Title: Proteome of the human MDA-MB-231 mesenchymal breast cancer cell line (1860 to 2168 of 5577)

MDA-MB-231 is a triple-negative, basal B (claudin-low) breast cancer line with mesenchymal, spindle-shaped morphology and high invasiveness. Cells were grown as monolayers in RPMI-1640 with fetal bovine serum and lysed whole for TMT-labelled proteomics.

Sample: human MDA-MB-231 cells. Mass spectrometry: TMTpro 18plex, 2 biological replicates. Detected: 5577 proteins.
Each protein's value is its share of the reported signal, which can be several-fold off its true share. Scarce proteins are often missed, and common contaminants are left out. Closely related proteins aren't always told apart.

DHX35 (Probable ATP-dependent RNA helicase DHX35) [Q9H5Z1]: 150 ppm; TMEM245 (Transmembrane protein 245) [Q9H330]: 150 ppm; STK10 (Serine/threonine-protein kinase 10) [O94804]: 150 ppm; CPOX (Oxygen-dependent coproporphyrinogen-III oxidase, mitochondrial) [P36551]: 150 ppm; SMG1 (Serine/threonine-protein kinase SMG1) [Q96Q15]: 150 ppm; PRMT3 (Protein arginine N-methyltransferase 3) [O60678]: 150 ppm; PSMD10 (26S proteasome non-ATPase regulatory subunit 10) [O75832]: 150 ppm; GCDH (Glutaryl-CoA dehydrogenase, mitochondrial) [Q92947]: 150 ppm; PURB (Transcriptional regulator protein Pur-beta) [Q96QR8]: 150 ppm; SNX5 (Sorting nexin-5) [Q9Y5X3]: 150 ppm; GNPDA1 (Glucosamine-6-phosphate deaminase 1) [P46926]: 150 ppm; CCZ1B (Vacuolar fusion protein CCZ1 homolog B) [P86790]: 150 ppm; PTPRF (Receptor-type tyrosine-protein phosphatase F) [P10586]: 150 ppm; DCTN4 (Dynactin subunit 4) [Q9UJW0]: 150 ppm; MIA3 (Transport and Golgi organization protein 1 homolog) [Q5JRA6]: 150 ppm; PSMB6 (Proteasome subunit beta type-6) [P28072]: 150 ppm; DPY19L1 (Protein C-mannosyl-transferase DPY19L1) [Q2PZI1]: 150 ppm; THOC5 (THO complex subunit 5) [Q13769]: 150 ppm.
ARHGEF28 (Rho guanine nucleotide exchange factor 28) [Q8N1W1]: 150 ppm; ATRX (Transcriptional regulator ATRX) [P46100]: 150 ppm; GRB2 (Growth factor receptor-bound protein 2) [P62993]: 150 ppm; HEATR5B (HEAT repeat-containing protein 5B) [Q9P2D3]: 150 ppm; CCDC86 (Coiled-coil domain-containing protein 86) [Q9H6F5]: 150 ppm; RAB5A (Ras-related protein Rab-5A) [P20339]: 150 ppm; ARID1A (AT-rich interactive domain-containing protein 1A) [O14497]: 150 ppm; POR (NADPH--cytochrome P450 reductase) [P16435]: 150 ppm; CD74 (HLA class II histocompatibility antigen gamma chain) [P04233]: 150 ppm; SHMT1 (Serine hydroxymethyltransferase, cytosolic) [P34896]: 150 ppm; UHRF1 (E3 ubiquitin-protein ligase UHRF1) [Q96T88]: 150 ppm; ITGA5 (Integrin alpha-5) [P08648]: 150 ppm; C2CD5 (C2 domain-containing protein 5) [Q86YS7]: 150 ppm; EIF4G3 (Eukaryotic translation initiation factor 4 gamma 3) [O43432]: 150 ppm; UAP1L1 (UDP-N-acetylhexosamine pyrophosphorylase-like protein 1) [Q3KQV9]: 150 ppm; TYMS (Thymidylate synthase) [P04818]: 150 ppm; RANBP3 (Ran-binding protein 3) [Q9H6Z4]: 150 ppm; SNU13 (NHP2-like protein 1) [P55769]: 150 ppm.
FAM91A1 (Protein FAM91A1) [Q658Y4]: 150 ppm; SURF4 (Surfeit locus protein 4) [O15260]: 150 ppm; SAAL1 (Protein SAAL1) [Q96ER3]: 150 ppm; MTR (Methionine synthase) [Q99707]: 150 ppm; TWF2 (Twinfilin-2) [Q6IBS0]: 150 ppm; TEX30 (Testis-expressed protein 30) [Q5JUR7]: 150 ppm; AUP1 (Lipid droplet-regulating VLDL assembly factor AUP1) [Q9Y679]: 150 ppm; CARMIL1 (F-actin-uncapping protein LRRC16A) [Q5VZK9]: 150 ppm; TSC2 (Tuberin) [P49815]: 150 ppm; CDCP1 (CUB domain-containing protein 1) [Q9H5V8]: 150 ppm; NOL7 (U3 small nucleolar RNA-associated protein NOL7) [Q9UMY1]: 150 ppm; SDHB (Succinate dehydrogenase [ubiquinone] iron-sulfur subunit, mitochondrial) [P21912]: 150 ppm; ADNP (Activity-dependent neuroprotector homeobox protein) [Q9H2P0]: 150 ppm; ARFGAP2 (ADP-ribosylation factor GTPase-activating protein 2) [Q8N6H7]: 150 ppm; PIK3C2A (Phosphatidylinositol 4-phosphate 3-kinase C2 domain-containing subunit alpha) [O00443]: 150 ppm; TUBB3 (Tubulin beta-3 chain) [Q13509]: 150 ppm; USP36 (Ubiquitin carboxyl-terminal hydrolase 36) [Q9P275]: 150 ppm; DHX37 (Probable ATP-dependent RNA helicase DHX37) [Q8IY37]: 150 ppm.
CAV1 (Caveolin-1) [Q03135]: 150 ppm; DNAJC9 (DnaJ homolog subfamily C member 9) [Q8WXX5]: 150 ppm; DCAF13 (DDB1- and CUL4-associated factor 13) [Q9NV06]: 150 ppm; PPFIBP1 (Liprin-beta-1) [Q86W92]: 150 ppm; SAP18 (Histone deacetylase complex subunit SAP18) [O00422]: 150 ppm; SLC25A6 (ADP/ATP translocase 3) [P12236]: 150 ppm; VPS26A (Vacuolar protein sorting-associated protein 26A) [O75436]: 150 ppm; COIL (Coilin) [P38432]: 150 ppm; DDX56 (Probable ATP-dependent RNA helicase DDX56) [Q9NY93]: 150 ppm; GGH (Gamma-glutamyl hydrolase) [Q92820]: 150 ppm; NCDN (Neurochondrin) [Q9UBB6]: 150 ppm; MRPL9 (Large ribosomal subunit protein bL9m) [Q9BYD2]: 140 ppm; GLE1 (mRNA export factor GLE1) [Q53GS7]: 140 ppm; SOD2 (Superoxide dismutase [Mn], mitochondrial) [P04179]: 140 ppm; RNF214 (RING finger protein 214) [Q8ND24]: 140 ppm; TRIR (Telomerase RNA component interacting RNase) [Q9BQ61]: 140 ppm; RRAGC (Ras-related GTP-binding protein C) [Q9HB90]: 140 ppm; UTP11 (Probable U3 small nucleolar RNA-associated protein 11) [Q9Y3A2]: 140 ppm.
PMVK (Phosphomevalonate kinase) [Q15126]: 140 ppm; COG7 (Conserved oligomeric Golgi complex subunit 7) [P83436]: 140 ppm; UQCRB (Cytochrome b-c1 complex subunit 7) [P14927]: 140 ppm; ITGAV (Integrin alpha-V) [P06756]: 140 ppm; HSD17B12 (Very-long-chain 3-oxoacyl-CoA reductase) [Q53GQ0]: 140 ppm; PEA15 (Astrocytic phosphoprotein PEA-15) [Q15121]: 140 ppm; RCC1 (Regulator of chromosome condensation) [P18754]: 140 ppm; VTA1 (Vacuolar protein sorting-associated protein VTA1 homolog) [Q9NP79]: 140 ppm; PTPN14 (Tyrosine-protein phosphatase non-receptor type 14) [Q15678]: 140 ppm; CIAPIN1 (Anamorsin) [Q6FI81]: 140 ppm; OSTF1 (Osteoclast-stimulating factor 1) [Q92882]: 140 ppm; CCN1 (CCN family member 1) [O00622]: 140 ppm; ZC3H14 (Zinc finger CCCH domain-containing protein 14) [Q6PJT7]: 140 ppm; IPO8 (Importin-8) [O15397]: 140 ppm; MAN2B1 (Lysosomal alpha-mannosidase) [O00754]: 140 ppm; UFSP2 (Ufm1-specific protease 2) [Q9NUQ7]: 140 ppm; SRSF11 (Serine/arginine-rich splicing factor 11) [Q05519]: 140 ppm; NFKB2 (Nuclear factor NF-kappa-B p100 subunit) [Q00653]: 140 ppm.
NCOA5 (Nuclear receptor coactivator 5) [Q9HCD5]: 140 ppm; TOLLIP (Toll-interacting protein) [Q9H0E2]: 140 ppm; RMDN1 (Regulator of microtubule dynamics protein 1) [Q96DB5]: 140 ppm; CASP8 (Caspase-8) [Q14790]: 140 ppm; GATAD2B (Transcriptional repressor p66-beta) [Q8WXI9]: 140 ppm; INTS3 (Integrator complex subunit 3) [Q68E01]: 140 ppm; SAMD4B (Protein Smaug homolog 2) [Q5PRF9]: 140 ppm; CSNK2B (Casein kinase II subunit beta) [P67870]: 140 ppm; PSMD7 (26S proteasome non-ATPase regulatory subunit 7) [P51665]: 140 ppm; KIFAP3 (Kinesin-associated protein 3) [Q92845]: 140 ppm; ATP1B1 (Sodium/potassium-transporting ATPase subunit beta-1) [P05026]: 140 ppm; DAPK3 (Death-associated protein kinase 3) [O43293]: 140 ppm; SEC24A (Protein transport protein Sec24A) [O95486]: 140 ppm; ARHGEF7 (Rho guanine nucleotide exchange factor 7) [Q14155]: 140 ppm; FHIP2A (FHF complex subunit HOOK interacting protein 2A) [Q5W0V3]: 140 ppm; PARP14 (Protein mono-ADP-ribosyltransferase PARP14) [Q460N5]: 140 ppm; FECH (Ferrochelatase, mitochondrial) [P22830]: 140 ppm; CHD1 (Chromodomain-helicase-DNA-binding protein 1) [O14646]: 140 ppm.
RPF2 (Ribosome production factor 2 homolog) [Q9H7B2]: 140 ppm; FTO (Alpha-ketoglutarate-dependent dioxygenase FTO) [Q9C0B1]: 140 ppm; P3H1 (Prolyl 3-hydroxylase 1) [Q32P28]: 140 ppm; POLR1B (DNA-directed RNA polymerase I subunit RPA2) [Q9H9Y6]: 140 ppm; MANF (Mesencephalic astrocyte-derived neurotrophic factor) [P55145]: 140 ppm; MYO19 (Unconventional myosin-XIX) [Q96H55]: 140 ppm; MRPS2 (Small ribosomal subunit protein uS2m) [Q9Y399]: 140 ppm; CORO1B (Coronin-1B) [Q9BR76]: 140 ppm; LIPA (Lysosomal acid lipase/cholesteryl ester hydrolase) [P38571]: 140 ppm; TRAPPC9 (Trafficking protein particle complex subunit 9) [Q96Q05]: 140 ppm; CBR3 (Carbonyl reductase [NADPH] 3) [O75828]: 140 ppm; THNSL1 (Threonine synthase-like 1) [Q8IYQ7]: 140 ppm; THG1L (Probable tRNA(His) guanylyltransferase) [Q9NWX6]: 140 ppm; KLC2 (Kinesin light chain 2) [Q9H0B6]: 140 ppm; SLX9 (Ribosome biogenesis protein SLX9 homolog) [Q9NSI2]: 140 ppm; POLR1G (DNA-directed RNA polymerase I subunit RPA34) [O15446]: 140 ppm; TFB1M (Dimethyladenosine transferase 1, mitochondrial) [Q8WVM0]: 140 ppm; ROCK1 (Rho-associated protein kinase 1) [Q13464]: 140 ppm.
DYNC1LI2 (Cytoplasmic dynein 1 light intermediate chain 2) [O43237]: 140 ppm; FUCA2 (Plasma alpha-L-fucosidase) [Q9BTY2]: 140 ppm; TBC1D5 (TBC1 domain family member 5) [Q92609]: 140 ppm; SLC25A12 (Electrogenic aspartate/glutamate antiporter SLC25A12, mitochondrial) [O75746]: 140 ppm; DIAPH2 (Protein diaphanous homolog 2) [O60879]: 140 ppm; PBDC1 (Protein PBDC1) [Q9BVG4]: 140 ppm; TMEM161A (Transmembrane protein 161A) [Q9NX61]: 140 ppm; LGALS3BP (Galectin-3-binding protein) [Q08380]: 140 ppm; ARHGAP5 (Rho GTPase-activating protein 5) [Q13017]: 140 ppm; TRIM47 (E3 ubiquitin-protein ligase TRIM47) [Q96LD4]: 140 ppm; TBC1D4 (TBC1 domain family member 4) [O60343]: 140 ppm; SWAP70 (Switch-associated protein 70) [Q9UH65]: 140 ppm; BPTF (Nucleosome-remodeling factor subunit BPTF) [Q12830]: 140 ppm; ARHGEF18 (Rho guanine nucleotide exchange factor 18) [Q6ZSZ5]: 140 ppm; PGRMC2 (Membrane-associated progesterone receptor component 2) [O15173]: 140 ppm; PIGT (GPI-anchor transamidase component PIGT) [Q969N2]: 140 ppm; PDLIM1 (PDZ and LIM domain protein 1) [O00151]: 140 ppm; PI4K2A (Phosphatidylinositol 4-kinase type 2-alpha) [Q9BTU6]: 140 ppm.
LSS (Lanosterol synthase) [P48449]: 140 ppm; SPTBN2 (Spectrin beta chain, non-erythrocytic 2) [O15020]: 140 ppm; AFG2B (ATPase family gene 2 protein homolog B) [Q9BVQ7]: 140 ppm; DHX33 (ATP-dependent RNA helicase DHX33) [Q9H6R0]: 140 ppm; POGLUT3 (Protein O-glucosyltransferase 3) [Q7Z4H8]: 140 ppm; CRKL (Crk-like protein) [P46109]: 140 ppm; NUP210 (Nuclear pore membrane glycoprotein 210) [Q8TEM1]: 140 ppm; POLDIP3 (Polymerase delta-interacting protein 3) [Q9BY77]: 140 ppm; MRPL39 (Large ribosomal subunit protein mL39) [Q9NYK5]: 140 ppm; USP48 (Ubiquitin carboxyl-terminal hydrolase 48) [Q86UV5]: 140 ppm; BRD2 (Bromodomain-containing protein 2) [P25440]: 140 ppm; DBNL (Drebrin-like protein) [Q9UJU6]: 140 ppm; MINDY3 (Ubiquitin carboxyl-terminal hydrolase MINDY-3) [Q9H8M7]: 140 ppm; AKAP13 (A-kinase anchor protein 13) [Q12802]: 140 ppm; NCLN (BOS complex subunit NCLN) [Q969V3]: 140 ppm; EIF2B2 (Translation initiation factor eIF2B subunit beta) [P49770]: 140 ppm; TPMT (Thiopurine S-methyltransferase) [P51580]: 140 ppm; SKIC2 (Superkiller complex protein 2) [Q15477]: 140 ppm.
BUD31 (Protein BUD31 homolog) [P41223]: 140 ppm; CDC123 (Translation initiation factor eIF2 assembly protein) [O75794]: 140 ppm; MYO1D (Unconventional myosin-Id) [O94832]: 140 ppm; ACSS2 (Acetyl-coenzyme A synthetase, cytoplasmic) [Q9NR19]: 140 ppm; HMCES (Abasic site processing protein HMCES) [Q96FZ2]: 140 ppm; SFXN1 (Sideroflexin-1) [Q9H9B4]: 140 ppm; BCHE (Cholinesterase) [P06276]: 140 ppm; LAMP1 (Lysosome-associated membrane glycoprotein 1) [P11279]: 140 ppm; MRRF (Ribosome-recycling factor, mitochondrial) [Q96E11]: 140 ppm; COPE (Coatomer subunit epsilon) [O14579]: 140 ppm; PCM1 (Pericentriolar material 1 protein) [Q15154]: 140 ppm; WDR74 (WD repeat-containing protein 74) [Q6RFH5]: 140 ppm; EXOC6B (Exocyst complex component 6B) [Q9Y2D4]: 140 ppm; RBM4 (RNA-binding protein 4) [Q9BWF3]: 140 ppm; MAPK14 (Mitogen-activated protein kinase 14) [Q16539]: 140 ppm; MYG1 (MYG1 exonuclease) [Q9HB07]: 140 ppm; TXNIP (Thioredoxin-interacting protein) [Q9H3M7]: 140 ppm; MYL12B (Myosin regulatory light chain 12B) [O14950]: 140 ppm.
DNAJC1 (DnaJ homolog subfamily C member 1) [Q96KC8]: 140 ppm; POLDIP2 (Polymerase delta-interacting protein 2) [Q9Y2S7]: 140 ppm; RPS6KA1 (Ribosomal protein S6 kinase alpha-1) [Q15418]: 140 ppm; MRPL13 (Large ribosomal subunit protein uL13m) [Q9BYD1]: 140 ppm; GMFB (Glia maturation factor beta) [P60983]: 140 ppm; ASH2L (Set1/Ash2 histone methyltransferase complex subunit ASH2) [Q9UBL3]: 140 ppm; LPCAT3 (Lysophospholipid acyltransferase 5) [Q6P1A2]: 140 ppm; CPT2 (Carnitine O-palmitoyltransferase 2, mitochondrial) [P23786]: 140 ppm; HMGB3 (High mobility group protein B3) [O15347]: 140 ppm; NAXE (NAD(P)H-hydrate epimerase) [Q8NCW5]: 140 ppm; NXF1 (Nuclear RNA export factor 1) [Q9UBU9]: 140 ppm; MTA1 (Metastasis-associated protein MTA1) [Q13330]: 140 ppm; ABCF3 (ATP-binding cassette sub-family F member 3) [Q9NUQ8]: 140 ppm; INCENP (Inner centromere protein) [Q9NQS7]: 130 ppm; AACS (Acetoacetyl-CoA synthetase) [Q86V21]: 130 ppm; XRN1 (5'-3' exoribonuclease 1) [Q8IZH2]: 130 ppm; PANK3 (Pantothenate kinase 3) [Q9H999]: 130 ppm; ACAP2 (Arf-GAP with coiled-coil, ANK repeat and PH domain-containing protein 2) [Q15057]: 130 ppm.
NUSAP1 (Nucleolar and spindle-associated protein 1) [Q9BXS6]: 130 ppm; ATXN2 (Ataxin-2) [Q99700]: 130 ppm; TFB2M (Dimethyladenosine transferase 2, mitochondrial) [Q9H5Q4]: 130 ppm; PODXL (Podocalyxin) [O00592]: 130 ppm; CENPB (Major centromere autoantigen B) [P07199]: 130 ppm; RPL22 (Large ribosomal subunit protein eL22) [P35268]: 130 ppm; HMGB2 (High mobility group protein B2) [P26583]: 130 ppm; TP53BP1 (TP53-binding protein 1) [Q12888]: 130 ppm; DOP1B (Protein DOP1B) [Q9Y3R5]: 130 ppm; MRPL19 (Large ribosomal subunit protein bL19m) [P49406]: 130 ppm; TBC1D23 (TBC1 domain family member 23) [Q9NUY8]: 130 ppm; TMEM43 (Transmembrane protein 43) [Q9BTV4]: 130 ppm; CDC40 (Pre-mRNA-processing factor 17) [O60508]: 130 ppm; ATP5PB (ATP synthase peripheral stalk subunit b, mitochondrial) [P24539]: 130 ppm; DAG1 (Dystroglycan 1) [Q14118]: 130 ppm; ASS1 (Argininosuccinate synthase) [P00966]: 130 ppm; VCPIP1 (Deubiquitinating protein VCPIP1) [Q96JH7]: 130 ppm; CCDC22 (Coiled-coil domain-containing protein 22) [O60826]: 130 ppm.
ZFC3H1 (Zinc finger C3H1 domain-containing protein) [O60293]: 130 ppm; PHF8 (Histone lysine demethylase PHF8) [Q9UPP1]: 130 ppm; MGME1 (Mitochondrial genome maintenance exonuclease 1) [Q9BQP7]: 130 ppm; POFUT1 (GDP-fucose protein O-fucosyltransferase 1) [Q9H488]: 130 ppm; PPWD1 (Peptidylprolyl isomerase domain and WD repeat-containing protein 1) [Q96BP3]: 130 ppm; GUSB (Beta-glucuronidase) [P08236]: 130 ppm; GNB1L (Guanine nucleotide-binding protein subunit beta-like protein 1) [Q9BYB4]: 130 ppm; INTS6 (Integrator complex subunit 6) [Q9UL03]: 130 ppm; PRPSAP2 (Phosphoribosyl pyrophosphate synthase-associated protein 2) [O60256]: 130 ppm; RBM10 (RNA-binding protein 10) [P98175]: 130 ppm; XRCC4 (DNA repair protein XRCC4) [Q13426]: 130 ppm; KIF2A (Kinesin-like protein KIF2A) [O00139]: 130 ppm; IDH3A (Isocitrate dehydrogenase [NAD] subunit alpha, mitochondrial) [P50213]: 130 ppm; SNRPE (Small nuclear ribonucleoprotein E) [P62304]: 130 ppm; VPS13B (Intermembrane lipid transfer protein VPS13B) [Q7Z7G8]: 130 ppm; BIN1 (Myc box-dependent-interacting protein 1) [O00499]: 130 ppm; FASTKD2 (FAST kinase domain-containing protein 2, mitochondrial) [Q9NYY8]: 130 ppm; ACYP1 (Acylphosphatase-1) [P07311]: 130 ppm.
ARFIP1 (Arfaptin-1) [P53367]: 130 ppm; MAP3K4 (Mitogen-activated protein kinase kinase kinase 4) [Q9Y6R4]: 130 ppm; HDAC6 (Protein deacetylase HDAC6) [Q9UBN7]: 130 ppm; UBFD1 (Ubiquitin domain-containing protein UBFD1) [O14562]: 130 ppm; SLC25A19 (Mitochondrial thiamine pyrophosphate carrier) [Q9HC21]: 130 ppm; TBCA (Tubulin-specific chaperone A) [O75347]: 130 ppm; ZNHIT6 (Box C/D snoRNA protein 1) [Q9NWK9]: 130 ppm; FANCD2 (Fanconi anemia group D2 protein) [Q9BXW9]: 130 ppm; NCSTN (Nicastrin) [Q92542]: 130 ppm; GTF3C2 (General transcription factor 3C polypeptide 2) [Q8WUA4]: 130 ppm; GTF2E2 (Transcription initiation factor IIE subunit beta) [P29084]: 130 ppm; MAPK1 (Mitogen-activated protein kinase 1) [P28482]: 130 ppm; PALS1 (Protein PALS1) [Q8N3R9]: 130 ppm; LGALS8 (Galectin-8) [O00214]: 130 ppm; HMGCS1 (Hydroxymethylglutaryl-CoA synthase, cytoplasmic) [Q01581]: 130 ppm; UBE2K (Ubiquitin-conjugating enzyme E2 K) [P61086]: 130 ppm; TRIM24 (Transcription intermediary factor 1-alpha) [O15164]: 130 ppm; KPNA6 (Importin subunit alpha-7) [O60684]: 130 ppm.
APAF1 (Apoptotic protease-activating factor 1) [O14727]: 130 ppm; MEPCE (7SK snRNA methylphosphate capping enzyme) [Q7L2J0]: 130 ppm; KPNA4 (Importin subunit alpha-3) [O00629]: 130 ppm; ATR (Serine/threonine-protein kinase ATR) [Q13535]: 130 ppm; IVD (Isovaleryl-CoA dehydrogenase, mitochondrial) [P26440]: 130 ppm; ADPGK (ADP-dependent glucokinase) [Q9BRR6]: 130 ppm; TBL2 (Transducin beta-like protein 2) [Q9Y4P3]: 130 ppm; QSOX2 (Sulfhydryl oxidase 2) [Q6ZRP7]: 130 ppm; GPATCH8 (G patch domain-containing protein 8) [Q9UKJ3]: 130 ppm; MED20 (Mediator of RNA polymerase II transcription subunit 20) [Q9H944]: 130 ppm; FLAD1 (FAD synthase) [Q8NFF5]: 130 ppm; ZER1 (Protein zer-1 homolog) [Q7Z7L7]: 130 ppm; USP34 (Ubiquitin carboxyl-terminal hydrolase 34) [Q70CQ2]: 130 ppm; NCOR2 (Nuclear receptor corepressor 2) [Q9Y618]: 130 ppm; INTS10 (Integrator complex subunit 10) [Q9NVR2]: 130 ppm; C19orf53 (Leydig cell tumor 10 kDa protein homolog) [Q9UNZ5]: 130 ppm; POGZ (Pogo transposable element with ZNF domain) [Q7Z3K3]: 130 ppm; KANK2 (KN motif and ankyrin repeat domain-containing protein 2) [Q63ZY3]: 130 ppm.
PTGR2 (Prostaglandin reductase 2) [Q8N8N7]: 130 ppm; RPRD1A (Regulation of nuclear pre-mRNA domain-containing protein 1A) [Q96P16]: 130 ppm; CUTA (Protein CutA) [O60888]: 130 ppm; SEPHS1 (Selenide, water dikinase 1) [P49903]: 130 ppm; DLST (Dihydrolipoyllysine-residue succinyltransferase component of 2-oxoglutarate dehydrogenase complex, mitochondrial) [P36957]: 130 ppm; LTV1 (Protein LTV1 homolog) [Q96GA3]: 130 ppm; MED14 (Mediator of RNA polymerase II transcription subunit 14) [O60244]: 130 ppm; SFN (14-3-3 protein sigma) [P31947]: 130 ppm; CTPS2 (CTP synthase 2) [Q9NRF8]: 130 ppm; YES1 (Tyrosine-protein kinase Yes) [P07947]: 130 ppm; OSBP (Oxysterol-binding protein 1) [P22059]: 130 ppm; PPT1 (Palmitoyl-protein thioesterase 1) [P50897]: 130 ppm; PYCR2 (Pyrroline-5-carboxylate reductase 2) [Q96C36]: 130 ppm; SH3GL1 (Endophilin-A2) [Q99961]: 130 ppm; CMSS1 (Protein CMSS1) [Q9BQ75]: 130 ppm; ASPSCR1 (Tether containing UBX domain for GLUT4) [Q9BZE9]: 130 ppm; SPECC1L (Cytospin-A) [Q69YQ0]: 130 ppm; HELZ2 (3'-5' exoribonuclease HELZ2) [Q9BYK8]: 130 ppm.
ANKMY2 (Ankyrin repeat and MYND domain-containing protein 2) [Q8IV38]: 130 ppm; CFL2 (Cofilin-2) [Q9Y281]: 130 ppm; RCL1 (RNA 3'-terminal phosphate cyclase-like protein) [Q9Y2P8]: 130 ppm; WASHC2A (WASH complex subunit 2A) [Q641Q2]: 130 ppm; SSBP1 (Single-stranded DNA-binding protein, mitochondrial) [Q04837]: 130 ppm; STRIP1 (Striatin-interacting protein 1) [Q5VSL9]: 130 ppm; CTU2 (Cytoplasmic tRNA 2-thiolation protein 2) [Q2VPK5]: 130 ppm; LRPAP1 (Alpha-2-macroglobulin receptor-associated protein) [P30533]: 130 ppm; PAIP2 (Polyadenylate-binding protein-interacting protein 2) [Q9BPZ3]: 130 ppm; MESD (LRP chaperone MESD) [Q14696]: 130 ppm; NUDT16L1 (Tudor-interacting repair regulator protein) [Q9BRJ7]: 130 ppm; MCCC1 (Methylcrotonoyl-CoA carboxylase subunit alpha, mitochondrial) [Q96RQ3]: 130 ppm; NACC1 (Nucleus accumbens-associated protein 1) [Q96RE7]: 130 ppm; RBM42 (RNA-binding protein 42) [Q9BTD8]: 130 ppm; UBXN7 (UBX domain-containing protein 7) [O94888]: 130 ppm; WDR33 (pre-mRNA 3' end processing protein WDR33) [Q9C0J8]: 130 ppm; ALG1 (Chitobiosyldiphosphodolichol beta-mannosyltransferase) [Q9BT22]: 130 ppm; CTSA (Lysosomal protective protein) [P10619]: 130 ppm.
WASH2P (WAS protein family homolog 2) [Q6VEQ5]: 130 ppm; MED15 (Mediator of RNA polymerase II transcription subunit 15) [Q96RN5]: 130 ppm; COMMD5 (COMM domain-containing protein 5) [Q9GZQ3]: 130 ppm.